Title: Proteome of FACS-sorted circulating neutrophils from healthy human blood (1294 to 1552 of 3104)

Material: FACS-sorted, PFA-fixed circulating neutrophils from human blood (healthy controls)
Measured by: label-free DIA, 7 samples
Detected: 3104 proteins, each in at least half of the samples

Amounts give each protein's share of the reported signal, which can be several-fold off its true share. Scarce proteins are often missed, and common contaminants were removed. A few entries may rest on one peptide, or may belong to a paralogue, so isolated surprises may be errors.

rank,gene,protein_name,amount (ppm)
1294,MOSPD2,Motile sperm domain-containing protein 2,24
1295,DERL1,Derlin-1,24
1296,HMBS,Porphobilinogen deaminase,24
1297,MICU1,"Calcium uptake protein 1, mitochondrial",24
1298,LAIR1,Leukocyte-associated immunoglobulin-like receptor 1,24
1299,COPB2,Coatomer subunit beta',24
1300,MAGT1,Dolichyl-diphosphooligosaccharide--protein glycosyltransferase subunit MAGT1,24
1301,SELENOT,Thioredoxin reductase-like selenoprotein T,24
1302,CTBP2,C-terminal-binding protein 2,24
1303,RBM12,RNA-binding protein 12,24
1304,SH3GL1,Endophilin-A2,24
1305,SF1,Splicing factor 1,24
1306,PTK2B,Protein-tyrosine kinase 2-beta,24
1307,PDK3,"[Pyruvate dehydrogenase (acetyl-transferring)] kinase isozyme 3, mitochondrial",24
1308,DPM1,Dolichol-phosphate mannosyltransferase subunit 1,24
1309,COTL1,Coactosin-like protein,24
1310,CPNE1,Copine-1,24
1311,ERH,Enhancer of rudimentary homolog,24
1312,NUMB,Protein numb homolog,24
1313,NUP85,Nuclear pore complex protein Nup85,24
1314,CHCHD3,MICOS complex subunit MIC19,24
1315,DDX1,ATP-dependent RNA helicase DDX1,24
1316,API5,Apoptosis inhibitor 5,24
1317,DKC1,H/ACA ribonucleoprotein complex subunit DKC1,24
1318,OGDH,2-oxoglutarate dehydrogenase complex component E1,24
1319,STRN,Striatin,24
1320,ORM2,Alpha-1-acid glycoprotein 2,24
1321,PABPN1,Polyadenylate-binding protein 2,23
1322,MAPRE1,Microtubule-associated protein RP/EB family member 1,23
1323,CPT2,"Carnitine O-palmitoyltransferase 2, mitochondrial",23
1324,NUP210,Nuclear pore membrane glycoprotein 210,23
1325,TGFB1,Transforming growth factor beta,23
1326,SUPT16H,FACT complex subunit SPT16,23
1327,FUS,RNA-binding protein FUS,23
1328,ATIC,Bifunctional purine biosynthesis protein ATIC,23
1329,SPPL2A,Signal peptide peptidase-like 2A,23
1330,SNRPA,U1 small nuclear ribonucleoprotein A,23
1331,PGAM1,Phosphoglycerate mutase 1,23
1332,FUBP3,Far upstream element-binding protein 3,23
1333,PEX11B,Peroxisomal membrane protein 11B,23
1334,SEC61B,Protein transport protein Sec61 subunit beta,23
1335,ACSL3,Fatty acid CoA ligase Acsl3,23
1336,RAE1,mRNA export factor RAE1,23
1337,AMPD3,AMP deaminase 3,23
1338,SDHB,"Succinate dehydrogenase [ubiquinone] iron-sulfur subunit, mitochondrial",23
1339,DLST,"Dihydrolipoyllysine-residue succinyltransferase component of 2-oxoglutarate dehydrogenase complex, mitochondrial",23
1340,EIF1,Eukaryotic translation initiation factor 1,23
1341,DDX5,Probable ATP-dependent RNA helicase DDX5,23
1342,RCC1,Regulator of chromosome condensation,23
1343,TMEM109,Voltage-gated monoatomic cation channel TMEM109,23
1344,IPO7,Importin-7,23
1345,WASHC5,WASH complex subunit 5,23
1346,NUCB1,Nucleobindin-1,23
1347,PNP,Purine nucleoside phosphorylase,23
1348,CRACR2A,EF-hand calcium-binding domain-containing protein 4B,23
1349,ATP6V1F,V-type proton ATPase subunit F,23
1350,RBM25,RNA-binding protein 25,23
1351,BTD,Biotinidase,23
1352,NDUFA13,NADH dehydrogenase [ubiquinone] 1 alpha subcomplex subunit 13,23
1353,CD5L,CD5 antigen-like,23
1354,NADK,NAD kinase,23
1355,TIMP1,Metalloproteinase inhibitor 1,23
1356,PDCD6,Programmed cell death protein 6,23
1357,SCYL2,SCY1-like protein 2,23
1358,NOP58,Nucleolar protein 58,23
1359,SLPI,Antileukoproteinase,23
1360,DEF6,Differentially expressed in FDCP 6 homolog,23
1361,LCLAT1,Lysocardiolipin acyltransferase 1,23
1362,UBASH3B,Ubiquitin-associated and SH3 domain-containing protein B,23
1363,TNFAIP6,Tumor necrosis factor-inducible gene 6 protein,23
1364,OLA1,Obg-like ATPase 1,23
1365,GYS1,"Glycogen [starch] synthase, muscle",23
1366,PITPNB,Phosphatidylinositol transfer protein beta isoform,23
1367,KCNAB2,Voltage-gated potassium channel subunit beta-2,23
1368,OSBPL2,Oxysterol-binding protein-related protein 2,23
1369,CTSB,Cathepsin B,23
1370,UQCR10,Cytochrome b-c1 complex subunit 9,23
1371,GET3,ATPase GET3,23
1372,TIMM13,Mitochondrial import inner membrane translocase subunit Tim13,23
1373,ALDH6A1,"Methylmalonate-semialdehyde/malonate-semialdehyde dehydrogenase [acylating], mitochondrial",22
1374,DDX39A,ATP-dependent RNA helicase DDX39A,22
1375,TNFSF13,Tumor necrosis factor ligand superfamily member 13,22
1376,CUTC,Copper homeostasis protein cutC homolog,22
1377,NAP1L4,Nucleosome assembly protein 1-like 4,22
1378,FKBP3,Peptidyl-prolyl cis-trans isomerase FKBP3,22
1379,MECP2,Methyl-CpG-binding protein 2,22
1380,ATP6V1E1,V-type proton ATPase subunit E 1,22
1381,DIABLO,Diablo IAP-binding mitochondrial protein,22
1382,SEMA4A,Semaphorin-4A,22
1383,RPL26,Large ribosomal subunit protein uL24,22
1384,YIF1B,Protein YIF1B,22
1385,RUFY1,RUN and FYVE domain-containing protein 1,22
1386,SLC25A10,Mitochondrial dicarboxylate carrier,22
1387,PDS5A,Sister chromatid cohesion protein PDS5 homolog A,22
1388,CLEC4E,C-type lectin domain family 4 member E,22
1389,MCTS1,Malignant T-cell-amplified sequence 1,22
1390,AGPAT2,1-acyl-sn-glycerol-3-phosphate acyltransferase beta,22
1391,NUP155,Nuclear pore complex protein Nup155,22
1392,NPTN,Neuroplastin,22
1393,ENPP4,Bis(5'-adenosyl)-triphosphatase ENPP4,22
1394,PIN1,Peptidyl-prolyl cis-trans isomerase NIMA-interacting 1,22
1395,FAM98B,Protein FAM98B,22
1396,CBL,E3 ubiquitin-protein ligase CBL,22
1397,NUCB2,Nucleobindin-2,22
1398,FTH1,Ferritin heavy chain,22
1399,RAB35,Ras-related protein Rab-35,22
1400,DAGLB,Diacylglycerol lipase-beta,22
1401,SEC13,Protein SEC13 homolog,22
1402,CASP1,Caspase-1,22
1403,EMB,Embigin,22
1404,LRRC59,Leucine-rich repeat-containing protein 59,22
1405,FAHD1,"Oxaloacetate tautomerase FAHD1, mitochondrial",22
1406,RPS25,Small ribosomal subunit protein eS25,22
1407,GRK2,Beta-adrenergic receptor kinase 1,22
1408,SLC31A1,High affinity copper uptake protein 1,22
1409,ANO6,Anoctamin-6,22
1410,NDUFB10,NADH dehydrogenase [ubiquinone] 1 beta subcomplex subunit 10,21
1411,PDLIM7,PDZ and LIM domain protein 7,21
1412,CSNK2A1,Casein kinase II subunit alpha,21
1413,PFKM,"ATP-dependent 6-phosphofructokinase, muscle type",21
1414,TRIM28,Transcription intermediary factor 1-beta,21
1415,BASP1,Brain acid soluble protein 1,21
1416,NACA,Nascent polypeptide-associated complex subunit alpha,21
1417,RHOT2,Mitochondrial Rho GTPase 2,21
1418,STX11,Syntaxin-11,21
1419,LSM4,U6 snRNA-associated Sm-like protein LSm4,21
1420,SSB,Lupus La protein,21
1421,CSTF2,Cleavage stimulation factor subunit 2,21
1422,DDX46,Probable ATP-dependent RNA helicase DDX46,21
1423,ATAD3B,ATPase family AAA domain-containing protein 3B,21
1424,LUC7L2,Putative RNA-binding protein Luc7-like 2,21
1425,HMGA1,High mobility group protein HMG-I/HMG-Y,21
1426,NHERF1,Na(+)/H(+) exchange regulatory cofactor NHE-RF1,21
1427,ZMPSTE24,CAAX prenyl protease 1 homolog,21
1428,LYPLA1,Acyl-protein thioesterase 1,21
1429,IGHG4,Immunoglobulin heavy constant gamma 4,21
1430,DNASE1L1,Deoxyribonuclease-1-like 1,21
1431,SMU1,WD40 repeat-containing protein SMU1,21
1432,CAVIN2,Caveolae-associated protein 2,21
1433,ANKRD13A,Ankyrin repeat domain-containing protein 13A,21
1434,FN3K,Fructosamine-3-kinase,21
1435,OXSR1,Serine/threonine-protein kinase OSR1,21
1436,IFI30,Gamma-interferon-inducible lysosomal thiol reductase,21
1437,RBM8A,RNA-binding protein 8A,21
1438,C8B,Complement component C8 beta chain,21
1439,RMDN1,Regulator of microtubule dynamics protein 1,21
1440,CLTB,Clathrin light chain B,21
1441,ZNF512,Zinc finger protein 512,21
1442,DYNC1LI1,Cytoplasmic dynein 1 light intermediate chain 1,21
1443,CAB39,Calcium-binding protein 39,21
1444,TMEM120A,Transmembrane protein 120A,21
1445,UBE2L3,Ubiquitin-conjugating enzyme E2 L3,21
1446,CACYBP,Calcyclin-binding protein,21
1447,ATP6V1G1,V-type proton ATPase subunit G 1,21
1448,FAHD2A,"Oxaloacetate tautomerase FAHD2A, mitochondrial",21
1449,DNM1L,Dynamin-1-like protein,21
1450,SLC25A40,Mitochondrial glutathione transporter SLC25A40,20
1451,MTDH,Protein LYRIC,20
1452,STXBP3,Syntaxin-binding protein 3,20
1453,SETSIP,Protein SETSIP,20
1454,CD82,CD82 antigen,20
1455,TSG101,Tumor susceptibility gene 101 protein,20
1456,ABHD16A,Phosphatidylserine lipase ABHD16A,20
1457,RPS24,Small ribosomal subunit protein eS24,20
1458,ZFR,Zinc finger RNA-binding protein,20
1459,TM6SF1,Transmembrane 6 superfamily member 1,20
1460,PPT1,Palmitoyl-protein thioesterase 1,20
1461,HGSNAT,Heparan-alpha-glucosaminide N-acetyltransferase,20
1462,VPS26B,Vacuolar protein sorting-associated protein 26B,20
1463,DNAJC8,DnaJ homolog subfamily C member 8,20
1464,JAML,Junctional adhesion molecule-like,20
1465,HLA-E,"HLA class I histocompatibility antigen, alpha chain E",20
1466,ATP6V1C1,V-type proton ATPase subunit C 1,20
1467,TPM1,Tropomyosin alpha-1 chain,20
1468,RPA1,Replication protein A 70 kDa DNA-binding subunit,20
1469,ANKFY1,Rabankyrin-5,20
1470,BANF1,Barrier-to-autointegration factor,20
1471,WDR5,WD repeat-containing protein 5,20
1472,HPCAL1,Hippocalcin-like protein 1,20
1473,MGLL,Monoglyceride lipase,20
1474,EHD4,EH domain-containing protein 4,20
1475,GRHPR,Glyoxylate reductase/hydroxypyruvate reductase,20
1476,FAM162A,Protein FAM162A,20
1477,PGP,Glycerol-3-phosphate phosphatase,20
1478,IL17RA,Interleukin-17 receptor A,20
1479,PYCARD,Apoptosis-associated speck-like protein containing a CARD,20
1480,ACTL6A,Actin-like protein 6A,20
1481,GAK,Cyclin-G-associated kinase,20
1482,VPS33A,Vacuolar protein sorting-associated protein 33A,20
1483,MAPKAPK3,MAP kinase-activated protein kinase 3,20
1484,NFAM1,NFAT activation molecule 1,20
1485,POFUT1,GDP-fucose protein O-fucosyltransferase 1,20
1486,EEF1G,Elongation factor 1-gamma,20
1487,MAVS,Mitochondrial antiviral-signaling protein,20
1488,TIA1,Cytotoxic granule associated RNA binding protein TIA1,20
1489,TAP2,Antigen peptide transporter 2,20
1490,GDI1,Rab GDP dissociation inhibitor alpha,20
1491,PTPN12,Tyrosine-protein phosphatase non-receptor type 12,20
1492,LSS,Lanosterol synthase,20
1493,TRIM25,E3 ubiquitin/ISG15 ligase TRIM25,20
1494,DEGS1,Sphingolipid delta(4)-desaturase DES1,20
1495,AMOT,Angiomotin,20
1496,EEF1D,Elongation factor 1-delta,20
1497,SH3GLB1,Endophilin-B1,20
1498,TXNDC5,Thioredoxin domain-containing protein 5,20
1499,ATP2A2,Sarcoplasmic/endoplasmic reticulum calcium ATPase 2,20
1500,PLP2,Proteolipid protein 2,20
1501,GBE1,"1,4-alpha-glucan-branching enzyme",19
1502,STX4,Syntaxin-4,19
1503,SLC25A20,Mitochondrial carnitine/acylcarnitine carrier protein,19
1504,MAFG,Transcription factor MafG,19
1505,FYB1,FYN-binding protein 1,19
1506,NDUFS2,"NADH dehydrogenase [ubiquinone] iron-sulfur protein 2, mitochondrial",19
1507,CHMP6,Charged multivesicular body protein 6,19
1508,COLGALT1,Procollagen galactosyltransferase 1,19
1509,MANBA,Beta-mannosidase,19
1510,ZDHHC18,Palmitoyltransferase ZDHHC18,19
1511,CSRP1,Cysteine and glycine-rich protein 1,19
1512,CZIB,CXXC motif containing zinc binding protein,19
1513,MPEG1,Macrophage-expressed gene 1 protein,19
1514,VPS29,Vacuolar protein sorting-associated protein 29,19
1515,CAPN1,Calpain-1 catalytic subunit,19
1516,ALDH4A1,"Delta-1-pyrroline-5-carboxylate dehydrogenase, mitochondrial",19
1517,CYTH3,Cytohesin-3,19
1518,VPS11,Vacuolar protein sorting-associated protein 11 homolog,19
1519,IGLV3-19,Immunoglobulin lambda variable 3-19,19
1520,CDC5L,Cell division cycle 5-like protein,19
1521,MDH1,"Malate dehydrogenase, cytoplasmic",19
1522,SLC17A5,Sialin,19
1523,CEBPB,CCAAT/enhancer-binding protein beta,19
1524,SKAP2,Src kinase-associated phosphoprotein 2,19
1525,DHCR7,7-dehydrocholesterol reductase,19
1526,DDX23,Probable ATP-dependent RNA helicase DDX23,19
1527,AHCYL1,S-adenosylhomocysteine hydrolase-like protein 1,19
1528,HMOX2,Heme oxygenase 2,19
1529,RANBP2,E3 SUMO-protein ligase RanBP2,19
1530,RER1,Protein RER1,19
1531,C5,Complement C5,19
1532,ATP11A,Phospholipid-transporting ATPase IH,19
1533,TES,Testin,19
1534,NIT2,Omega-amidase NIT2,19
1535,ERMP1,Endoplasmic reticulum metallopeptidase 1,19
1536,PECR,Peroxisomal trans-2-enoyl-CoA reductase,19
1537,MAPK3,Mitogen-activated protein kinase 3,19
1538,LNPEP,Leucyl-cystinyl aminopeptidase,19
1539,CREB1,Cyclic AMP-responsive element-binding protein 1,19
1540,DNAJC9,DnaJ homolog subfamily C member 9,19
1541,CAPG,Macrophage-capping protein,19
1542,ACYP1,Acylphosphatase-1,19
1543,SUMO1P1,Small ubiquitin-related modifier 5,19
1544,NARS1,"Asparagine--tRNA ligase, cytoplasmic",19
1545,SF3B5,Splicing factor 3B subunit 5,18
1546,IGLV3-21,Immunoglobulin lambda variable 3-21,18
1547,TRAP1,"Heat shock protein 75 kDa, mitochondrial",18
1548,EMC1,ER membrane protein complex subunit 1,18
1549,VMP1,Vacuole membrane protein 1,18
1550,DNAJB1,DnaJ homolog subfamily B member 1,18
1551,CMPK1,UMP-CMP kinase,18
1552,MYH10,Myosin-10,18